**Oryza sativa Os06g0218600 Os06g0218600 protein**

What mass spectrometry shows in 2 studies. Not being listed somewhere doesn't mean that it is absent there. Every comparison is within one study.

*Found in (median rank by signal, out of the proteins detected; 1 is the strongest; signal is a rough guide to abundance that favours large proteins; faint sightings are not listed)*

shoot  #960 of 4300 (1 study)
shoot (Oryza sativa with Rhizoctonia solani)  #970 of 4300 (1 study)
seedling  #2300 of 4200 (1 study)

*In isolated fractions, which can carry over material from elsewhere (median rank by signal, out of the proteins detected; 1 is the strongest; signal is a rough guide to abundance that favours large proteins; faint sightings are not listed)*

shoot, extracellular vesicles  #940 of 3900 (1 study)
shoot, extracellular vesicles (Oryza sativa with Rhizoctonia solani)  #940 of 3300 (1 study)